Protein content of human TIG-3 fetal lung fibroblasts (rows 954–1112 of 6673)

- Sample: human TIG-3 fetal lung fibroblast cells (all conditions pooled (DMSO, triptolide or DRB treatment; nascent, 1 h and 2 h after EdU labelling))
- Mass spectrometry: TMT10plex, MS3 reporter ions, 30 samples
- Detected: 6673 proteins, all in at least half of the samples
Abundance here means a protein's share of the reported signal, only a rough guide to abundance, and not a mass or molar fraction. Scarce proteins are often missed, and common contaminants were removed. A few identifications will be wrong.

{"rank": 954, "gene name": "NBAS", "protein id": "A2RRP1", "name": "NBAS subunit of NRZ tethering complex", "amount (%)": 0.018}
{"rank": 955, "gene name": "PAPSS1", "protein id": "O43252", "name": "Bifunctional 3'-phosphoadenosine 5'-phosphosulfate synthase 1", "amount (%)": 0.018}
{"rank": 956, "gene name": "GNL3", "protein id": "Q9BVP2", "name": "Guanine nucleotide-binding protein-like 3", "amount (%)": 0.018}
{"rank": 957, "gene name": "AIMP1", "protein id": "Q12904", "name": "Aminoacyl tRNA synthase complex-interacting multifunctional protein 1", "amount (%)": 0.018}
{"rank": 958, "gene name": "SEC61A1", "protein id": "P61619", "name": "Protein transport protein Sec61 subunit alpha isoform 1", "amount (%)": 0.018}
{"rank": 959, "gene name": "OSBPL8", "protein id": "Q9BZF1", "name": "Oxysterol-binding protein-related protein 8", "amount (%)": 0.018}
{"rank": 960, "gene name": "LSM12", "protein id": "Q3MHD2", "name": "Protein LSM12", "amount (%)": 0.018}
{"rank": 961, "gene name": "TOR1AIP1", "protein id": "Q5JTV8", "name": "Torsin-1A-interacting protein 1", "amount (%)": 0.018}
{"rank": 962, "gene name": "CMPK1", "protein id": "P30085", "name": "UMP-CMP kinase", "amount (%)": 0.018}
{"rank": 963, "gene name": "YWHAB", "protein id": "P31946", "name": "14-3-3 protein beta/alpha", "amount (%)": 0.018}
{"rank": 964, "gene name": "CACYBP", "protein id": "Q9HB71", "name": "Calcyclin-binding protein", "amount (%)": 0.018}
{"rank": 965, "gene name": "GPI", "protein id": "P06744", "name": "Glucose-6-phosphate isomerase", "amount (%)": 0.018}
{"rank": 966, "gene name": "NCLN", "protein id": "Q969V3", "name": "BOS complex subunit NCLN", "amount (%)": 0.018}
{"rank": 967, "gene name": "NCAPD2", "protein id": "Q15021", "name": "Condensin complex subunit 1", "amount (%)": 0.018}
{"rank": 968, "gene name": "SEC24D", "protein id": "O94855", "name": "Protein transport protein Sec24D", "amount (%)": 0.018}
{"rank": 969, "gene name": "RBM17", "protein id": "Q96I25", "name": "Splicing factor 45", "amount (%)": 0.018}
{"rank": 970, "gene name": "CHAMP1", "protein id": "Q96JM3", "name": "Chromosome alignment-maintaining phosphoprotein 1", "amount (%)": 0.018}
{"rank": 971, "gene name": "PSMD14", "protein id": "O00487", "name": "26S proteasome non-ATPase regulatory subunit 14", "amount (%)": 0.018}
{"rank": 972, "gene name": "INA", "protein id": "Q16352", "name": "Alpha-internexin", "amount (%)": 0.018}
{"rank": 973, "gene name": "FRMD6", "protein id": "Q96NE9", "name": "FERM domain-containing protein 6", "amount (%)": 0.018}
{"rank": 974, "gene name": "SHMT2", "protein id": "P34897", "name": "Serine hydroxymethyltransferase, mitochondrial", "amount (%)": 0.018}
{"rank": 975, "gene name": "SCYL1", "protein id": "Q96KG9", "name": "N-terminal kinase-like protein", "amount (%)": 0.018}
{"rank": 976, "gene name": "HUWE1", "protein id": "Q7Z6Z7", "name": "E3 ubiquitin-protein ligase HUWE1", "amount (%)": 0.018}
{"rank": 977, "gene name": "ESD", "protein id": "P10768", "name": "S-formylglutathione hydrolase", "amount (%)": 0.018}
{"rank": 978, "gene name": "PES1", "protein id": "O00541", "name": "Pescadillo homolog", "amount (%)": 0.018}
{"rank": 979, "gene name": "AP1B1", "protein id": "Q10567", "name": "AP-1 complex subunit beta-1", "amount (%)": 0.018}
{"rank": 980, "gene name": "RPAP3", "protein id": "Q9H6T3", "name": "RNA polymerase II-associated protein 3", "amount (%)": 0.018}
{"rank": 981, "gene name": "VPS4B", "protein id": "O75351", "name": "Vacuolar protein sorting-associated protein 4B", "amount (%)": 0.018}
{"rank": 982, "gene name": "SAFB2", "protein id": "Q14151", "name": "Scaffold attachment factor B2", "amount (%)": 0.018}
{"rank": 983, "gene name": "DYNC1LI1", "protein id": "Q9Y6G9", "name": "Cytoplasmic dynein 1 light intermediate chain 1", "amount (%)": 0.018}
{"rank": 984, "gene name": "TOMM70", "protein id": "O94826", "name": "Mitochondrial import receptor subunit TOM70", "amount (%)": 0.018}
{"rank": 985, "gene name": "NUP188", "protein id": "Q5SRE5", "name": "Nucleoporin NUP188", "amount (%)": 0.018}
{"rank": 986, "gene name": "STMN1", "protein id": "P16949", "name": "Stathmin", "amount (%)": 0.018}
{"rank": 987, "gene name": "CUL1", "protein id": "Q13616", "name": "Cullin-1", "amount (%)": 0.018}
{"rank": 988, "gene name": "EIF5", "protein id": "P55010", "name": "Eukaryotic translation initiation factor 5", "amount (%)": 0.018}
{"rank": 989, "gene name": "HELLS", "protein id": "Q9NRZ9", "name": "Lymphoid-specific helicase", "amount (%)": 0.018}
{"rank": 990, "gene name": "PFDN2", "protein id": "Q9UHV9", "name": "Prefoldin subunit 2", "amount (%)": 0.018}
{"rank": 991, "gene name": "DNAJB4", "protein id": "Q9UDY4", "name": "DnaJ homolog subfamily B member 4", "amount (%)": 0.018}
{"rank": 992, "gene name": "NOSIP", "protein id": "Q9Y314", "name": "Nitric oxide synthase-interacting protein", "amount (%)": 0.018}
{"rank": 993, "gene name": "PXDN", "protein id": "Q92626", "name": "Peroxidasin homolog", "amount (%)": 0.017}
{"rank": 994, "gene name": "LRRC8A", "protein id": "Q8IWT6", "name": "Volume-regulated anion channel subunit LRRC8A", "amount (%)": 0.017}
{"rank": 995, "gene name": "EIF2A", "protein id": "Q9BY44", "name": "Eukaryotic translation initiation factor 2A", "amount (%)": 0.017}
{"rank": 996, "gene name": "KPNA2", "protein id": "P52292", "name": "Importin subunit alpha-1", "amount (%)": 0.017}
{"rank": 997, "gene name": "ZW10", "protein id": "O43264", "name": "Centromere/kinetochore protein zw10 homolog", "amount (%)": 0.017}
{"rank": 998, "gene name": "SMARCE1", "protein id": "Q969G3", "name": "SWI/SNF-related matrix-associated actin-dependent regulator of chromatin subfamily E member 1", "amount (%)": 0.017}
{"rank": 999, "gene name": "CDC37", "protein id": "Q16543", "name": "Hsp90 co-chaperone Cdc37", "amount (%)": 0.017}
{"rank": 1000, "gene name": "ADD1", "protein id": "P35611", "name": "Alpha-adducin", "amount (%)": 0.017}
{"rank": 1001, "gene name": "AFDN", "protein id": "P55196", "name": "Afadin", "amount (%)": 0.017}
{"rank": 1002, "gene name": "TGFB1I1", "protein id": "O43294", "name": "Transforming growth factor beta-1-induced transcript 1 protein", "amount (%)": 0.017}
{"rank": 1003, "gene name": "DCTN4", "protein id": "Q9UJW0", "name": "Dynactin subunit 4", "amount (%)": 0.017}
{"rank": 1004, "gene name": "ITGAV", "protein id": "P06756", "name": "Integrin alpha-V", "amount (%)": 0.017}
{"rank": 1005, "gene name": "OGT", "protein id": "O15294", "name": "UDP-N-acetylglucosamine--peptide N-acetylglucosaminyltransferase 110 kDa subunit", "amount (%)": 0.017}
{"rank": 1006, "gene name": "TRRAP", "protein id": "F2Z2U4", "name": "Transformation/transcription domain associated protein", "amount (%)": 0.017}
{"rank": 1007, "gene name": "RASA1", "protein id": "P20936", "name": "Ras GTPase-activating protein 1", "amount (%)": 0.017}
{"rank": 1008, "gene name": "ATP1A1", "protein id": "P05023", "name": "Sodium/potassium-transporting ATPase subunit alpha-1", "amount (%)": 0.017}
{"rank": 1009, "gene name": "TUBB4A", "protein id": "P04350", "name": "Tubulin beta-4A chain", "amount (%)": 0.017}
{"rank": 1010, "gene name": "CEBPZ", "protein id": "Q03701", "name": "CCAAT/enhancer-binding protein zeta", "amount (%)": 0.017}
{"rank": 1011, "gene name": "ADNP", "protein id": "Q9H2P0", "name": "Activity-dependent neuroprotector homeobox protein", "amount (%)": 0.017}
{"rank": 1012, "gene name": "SRPK1", "protein id": "Q96SB4", "name": "SRSF protein kinase 1", "amount (%)": 0.017}
{"rank": 1013, "gene name": "LAS1L", "protein id": "Q9Y4W2", "name": "Ribosomal biogenesis protein LAS1L", "amount (%)": 0.017}
{"rank": 1014, "gene name": "FARP1", "protein id": "Q9Y4F1", "name": "FERM, ARHGEF and pleckstrin domain-containing protein 1", "amount (%)": 0.017}
{"rank": 1015, "gene name": "ATIC", "protein id": "P31939", "name": "Bifunctional purine biosynthesis protein ATIC", "amount (%)": 0.017}
{"rank": 1016, "gene name": "SNRPB2", "protein id": "P08579", "name": "U2 small nuclear ribonucleoprotein B''", "amount (%)": 0.017}
{"rank": 1017, "gene name": "XRN1", "protein id": "Q8IZH2", "name": "5'-3' exoribonuclease 1", "amount (%)": 0.017}
{"rank": 1018, "gene name": "AQR", "protein id": "O60306", "name": "RNA helicase aquarius", "amount (%)": 0.017}
{"rank": 1019, "gene name": "RSF1", "protein id": "Q96T23", "name": "Remodeling and spacing factor 1", "amount (%)": 0.017}
{"rank": 1020, "gene name": "MICAL2", "protein id": "O94851", "name": "[F-actin]-monooxygenase MICAL2", "amount (%)": 0.017}
{"rank": 1021, "gene name": "AFAP1", "protein id": "Q8N556", "name": "Actin filament-associated protein 1", "amount (%)": 0.017}
{"rank": 1022, "gene name": "PPP1R9B", "protein id": "Q96SB3", "name": "Neurabin-2", "amount (%)": 0.017}
{"rank": 1023, "gene name": "TECR", "protein id": "Q9NZ01", "name": "Very-long-chain enoyl-CoA reductase", "amount (%)": 0.017}
{"rank": 1024, "gene name": "TMED10", "protein id": "P49755", "name": "Transmembrane emp24 domain-containing protein 10", "amount (%)": 0.017}
{"rank": 1025, "gene name": "FKBP3", "protein id": "Q00688", "name": "Peptidyl-prolyl cis-trans isomerase FKBP3", "amount (%)": 0.017}
{"rank": 1026, "gene name": "ATP2B4", "protein id": "P23634", "name": "Plasma membrane calcium-transporting ATPase 4", "amount (%)": 0.017}
{"rank": 1027, "gene name": "SUN1", "protein id": "O94901", "name": "SUN domain-containing protein 1", "amount (%)": 0.017}
{"rank": 1028, "gene name": "CYFIP2", "protein id": "Q96F07", "name": "Cytoplasmic FMR1-interacting protein 2", "amount (%)": 0.017}
{"rank": 1029, "gene name": "MYL12A/MYL12B", "protein id": "P19105", "name": "Myosin regulatory light chain 12A", "amount (%)": 0.017}
{"rank": 1030, "gene name": "PPP1R18", "protein id": "Q6NYC8", "name": "Phostensin", "amount (%)": 0.017}
{"rank": 1031, "gene name": "BICD2", "protein id": "Q8TD16", "name": "Protein bicaudal D homolog 2", "amount (%)": 0.017}
{"rank": 1032, "gene name": "KANK2", "protein id": "Q63ZY3", "name": "KN motif and ankyrin repeat domain-containing protein 2", "amount (%)": 0.017}
{"rank": 1033, "gene name": "RBM4", "protein id": "Q9BWF3", "name": "RNA-binding protein 4", "amount (%)": 0.017}
{"rank": 1034, "gene name": "SNTB2", "protein id": "Q13425", "name": "Beta-2-syntrophin", "amount (%)": 0.017}
{"rank": 1035, "gene name": "TUBB4B", "protein id": "P68371", "name": "Tubulin beta-4B chain", "amount (%)": 0.017}
{"rank": 1036, "gene name": "TXNRD1", "protein id": "Q16881", "name": "Thioredoxin reductase 1, cytoplasmic", "amount (%)": 0.017}
{"rank": 1037, "gene name": "POLR2A", "protein id": "P24928", "name": "DNA-directed RNA polymerase II subunit RPB1", "amount (%)": 0.017}
{"rank": 1038, "gene name": "SVIL", "protein id": "O95425", "name": "Supervillin", "amount (%)": 0.017}
{"rank": 1039, "gene name": "ARHGEF7", "protein id": "Q14155", "name": "Rho guanine nucleotide exchange factor 7", "amount (%)": 0.017}
{"rank": 1040, "gene name": "ARHGEF1", "protein id": "Q92888", "name": "Rho guanine nucleotide exchange factor 1", "amount (%)": 0.017}
{"rank": 1041, "gene name": "PSMB5", "protein id": "P28074", "name": "Proteasome subunit beta type-5", "amount (%)": 0.016}
{"rank": 1042, "gene name": "PSMD6", "protein id": "Q15008", "name": "26S proteasome non-ATPase regulatory subunit 6", "amount (%)": 0.016}
{"rank": 1043, "gene name": "NDUFS3", "protein id": "O75489", "name": "NADH dehydrogenase [ubiquinone] iron-sulfur protein 3, mitochondrial", "amount (%)": 0.016}
{"rank": 1044, "gene name": "EIF4E2", "protein id": "O60573", "name": "Eukaryotic translation initiation factor 4E type 2", "amount (%)": 0.016}
{"rank": 1045, "gene name": "KPNA3", "protein id": "O00505", "name": "Importin subunit alpha-4", "amount (%)": 0.016}
{"rank": 1046, "gene name": "PBRM1", "protein id": "Q86U86", "name": "Protein polybromo-1", "amount (%)": 0.016}
{"rank": 1047, "gene name": "NUFIP2", "protein id": "Q7Z417", "name": "FMR1-interacting protein NUFIP2", "amount (%)": 0.016}
{"rank": 1048, "gene name": "RNMT", "protein id": "O43148", "name": "mRNA cap guanine-N(7) methyltransferase", "amount (%)": 0.016}
{"rank": 1049, "gene name": "IK", "protein id": "Q13123", "name": "Protein Red", "amount (%)": 0.016}
{"rank": 1050, "gene name": "PPFIBP1", "protein id": "Q86W92", "name": "Liprin-beta-1", "amount (%)": 0.016}
{"rank": 1051, "gene name": "PRDX5", "protein id": "P30044", "name": "Peroxiredoxin-5, mitochondrial", "amount (%)": 0.016}
{"rank": 1052, "gene name": "PTRH2", "protein id": "Q9Y3E5", "name": "Peptidyl-tRNA hydrolase 2, mitochondrial", "amount (%)": 0.016}
{"rank": 1053, "gene name": "NIPBL", "protein id": "Q6KC79", "name": "Nipped-B-like protein", "amount (%)": 0.016}
{"rank": 1054, "gene name": "SRSF9", "protein id": "Q13242", "name": "Serine/arginine-rich splicing factor 9", "amount (%)": 0.016}
{"rank": 1055, "gene name": "EPG5", "protein id": "Q9HCE0", "name": "Ectopic P granules protein 5 homolog", "amount (%)": 0.016}
{"rank": 1056, "gene name": "PFKL", "protein id": "P17858", "name": "ATP-dependent 6-phosphofructokinase, liver type", "amount (%)": 0.016}
{"rank": 1057, "gene name": "RAD21", "protein id": "O60216", "name": "Double-strand-break repair protein rad21 homolog", "amount (%)": 0.016}
{"rank": 1058, "gene name": "ARHGAP35", "protein id": "Q9NRY4", "name": "Rho GTPase-activating protein 35", "amount (%)": 0.016}
{"rank": 1059, "gene name": "OTUB1", "protein id": "Q96FW1", "name": "Ubiquitin thioesterase OTUB1", "amount (%)": 0.016}
{"rank": 1060, "gene name": "NRP1", "protein id": "O14786", "name": "Neuropilin-1", "amount (%)": 0.016}
{"rank": 1061, "gene name": "PURA", "protein id": "Q00577", "name": "Transcriptional activator protein Pur-alpha", "amount (%)": 0.016}
{"rank": 1062, "gene name": "VPS35L", "protein id": "Q7Z3J2", "name": "VPS35 endosomal protein-sorting factor-like", "amount (%)": 0.016}
{"rank": 1063, "gene name": "GTF3C1", "protein id": "Q12789", "name": "General transcription factor 3C polypeptide 1", "amount (%)": 0.016}
{"rank": 1064, "gene name": "KNTC1", "protein id": "P50748", "name": "Kinetochore-associated protein 1", "amount (%)": 0.016}
{"rank": 1065, "gene name": "ALYREF", "protein id": "Q86V81", "name": "THO complex subunit 4", "amount (%)": 0.016}
{"rank": 1066, "gene name": "MON2", "protein id": "Q7Z3U7", "name": "Protein MON2 homolog", "amount (%)": 0.016}
{"rank": 1067, "gene name": "TGFBI", "protein id": "Q15582", "name": "Transforming growth factor-beta-induced protein ig-h3", "amount (%)": 0.016}
{"rank": 1068, "gene name": "CCDC86", "protein id": "Q9H6F5", "name": "Coiled-coil domain-containing protein 86", "amount (%)": 0.016}
{"rank": 1069, "gene name": "COPS4", "protein id": "Q9BT78", "name": "COP9 signalosome complex subunit 4", "amount (%)": 0.016}
{"rank": 1070, "gene name": "CIP2A", "protein id": "Q8TCG1", "name": "Protein CIP2A", "amount (%)": 0.016}
{"rank": 1071, "gene name": "HARS1", "protein id": "P12081", "name": "Histidine--tRNA ligase, cytoplasmic", "amount (%)": 0.016}
{"rank": 1072, "gene name": "H1-0", "protein id": "P07305", "name": "Histone H1.0", "amount (%)": 0.016}
{"rank": 1073, "gene name": "NSD2", "protein id": "O96028", "name": "Histone-lysine N-methyltransferase NSD2", "amount (%)": 0.016}
{"rank": 1074, "gene name": "PSMA3", "protein id": "P25788", "name": "Proteasome subunit alpha type-3", "amount (%)": 0.016}
{"rank": 1075, "gene name": "HNRNPLL", "protein id": "Q8WVV9", "name": "Heterogeneous nuclear ribonucleoprotein L-like", "amount (%)": 0.016}
{"rank": 1076, "gene name": "EIF2S2", "protein id": "P20042", "name": "Eukaryotic translation initiation factor 2 subunit 2", "amount (%)": 0.016}
{"rank": 1077, "gene name": "THOC6", "protein id": "Q86W42", "name": "THO complex subunit 6", "amount (%)": 0.016}
{"rank": 1078, "gene name": "COG2", "protein id": "Q14746", "name": "Conserved oligomeric Golgi complex subunit 2", "amount (%)": 0.016}
{"rank": 1079, "gene name": "ANKHD1", "protein id": "Q8IWZ3", "name": "Ankyrin repeat and KH domain-containing protein 1", "amount (%)": 0.016}
{"rank": 1080, "gene name": "USP48", "protein id": "Q86UV5", "name": "Ubiquitin carboxyl-terminal hydrolase 48", "amount (%)": 0.016}
{"rank": 1081, "gene name": "EGFR", "protein id": "P00533", "name": "Epidermal growth factor receptor", "amount (%)": 0.016}
{"rank": 1082, "gene name": "BAZ1A", "protein id": "Q9NRL2", "name": "Bromodomain adjacent to zinc finger domain protein 1A", "amount (%)": 0.016}
{"rank": 1083, "gene name": "CWC15", "protein id": "Q9P013", "name": "Spliceosome-associated protein CWC15 homolog", "amount (%)": 0.016}
{"rank": 1084, "gene name": "CUL2", "protein id": "Q13617", "name": "Cullin-2", "amount (%)": 0.016}
{"rank": 1085, "gene name": "PCM1", "protein id": "B9EIS5", "name": "PCM1 protein", "amount (%)": 0.016}
{"rank": 1086, "gene name": "AP1G1", "protein id": "O43747", "name": "AP-1 complex subunit gamma-1", "amount (%)": 0.016}
{"rank": 1087, "gene name": "SNRPB/SNRPN", "protein id": "P14678", "name": "Small nuclear ribonucleoprotein-associated proteins B and B'", "amount (%)": 0.016}
{"rank": 1088, "gene name": "ZCCHC8", "protein id": "Q6NZY4", "name": "Zinc finger CCHC domain-containing protein 8", "amount (%)": 0.016}
{"rank": 1089, "gene name": "BAG2", "protein id": "O95816", "name": "BAG family molecular chaperone regulator 2", "amount (%)": 0.015}
{"rank": 1090, "gene name": "RPS24", "protein id": "P62847", "name": "Small ribosomal subunit protein eS24", "amount (%)": 0.015}
{"rank": 1091, "gene name": "RPRD2", "protein id": "Q5VT52", "name": "Regulation of nuclear pre-mRNA domain-containing protein 2", "amount (%)": 0.015}
{"rank": 1092, "gene name": "PSMD7", "protein id": "P51665", "name": "26S proteasome non-ATPase regulatory subunit 7", "amount (%)": 0.015}
{"rank": 1093, "gene name": "ITPRID2", "protein id": "P28290", "name": "Protein ITPRID2", "amount (%)": 0.015}
{"rank": 1094, "gene name": "BMS1", "protein id": "Q14692", "name": "Ribosome biogenesis protein BMS1 homolog", "amount (%)": 0.015}
{"rank": 1095, "gene name": "NF1", "protein id": "P21359", "name": "Neurofibromin", "amount (%)": 0.015}
{"rank": 1096, "gene name": "NCAPG", "protein id": "Q9BPX3", "name": "Condensin complex subunit 3", "amount (%)": 0.015}
{"rank": 1097, "gene name": "PPM1G", "protein id": "O15355", "name": "Protein phosphatase 1G", "amount (%)": 0.015}
{"rank": 1098, "gene name": "SNRNP40", "protein id": "Q96DI7", "name": "U5 small nuclear ribonucleoprotein 40 kDa protein", "amount (%)": 0.015}
{"rank": 1099, "gene name": "WASHC5", "protein id": "Q12768", "name": "WASH complex subunit 5", "amount (%)": 0.015}
{"rank": 1100, "gene name": "ELAVL1", "protein id": "Q15717", "name": "ELAV-like protein 1", "amount (%)": 0.015}
{"rank": 1101, "gene name": "UGP2", "protein id": "Q16851", "name": "UTP--glucose-1-phosphate uridylyltransferase", "amount (%)": 0.015}
{"rank": 1102, "gene name": "THOC1", "protein id": "Q96FV9", "name": "THO complex subunit 1", "amount (%)": 0.015}
{"rank": 1103, "gene name": "CARHSP1", "protein id": "Q9Y2V2", "name": "Calcium-regulated heat-stable protein 1", "amount (%)": 0.015}
{"rank": 1104, "gene name": "POLR2B", "protein id": "P30876", "name": "DNA-directed RNA polymerase II subunit RPB2", "amount (%)": 0.015}
{"rank": 1105, "gene name": "APOBEC3B", "protein id": "Q9UH17", "name": "DNA dC->dU-editing enzyme APOBEC-3B", "amount (%)": 0.015}
{"rank": 1106, "gene name": "MDH1", "protein id": "P40925", "name": "Malate dehydrogenase, cytoplasmic", "amount (%)": 0.015}
{"rank": 1107, "gene name": "EXOC1", "protein id": "Q9NV70", "name": "Exocyst complex component 1", "amount (%)": 0.015}
{"rank": 1108, "gene name": "WDHD1", "protein id": "O75717", "name": "WD repeat and HMG-box DNA-binding protein 1", "amount (%)": 0.015}
{"rank": 1109, "gene name": "A0A1U9X9A5", "protein id": "A0A1U9X9A5", "name": "PRRC2A", "amount (%)": 0.015}
{"rank": 1110, "gene name": "RBM3", "protein id": "P98179", "name": "RNA-binding protein 3", "amount (%)": 0.015}
{"rank": 1111, "gene name": "ELOA", "protein id": "Q14241", "name": "Elongin-A", "amount (%)": 0.015}
{"rank": 1112, "gene name": "ADD3", "protein id": "Q9UEY8", "name": "Gamma-adducin", "amount (%)": 0.015}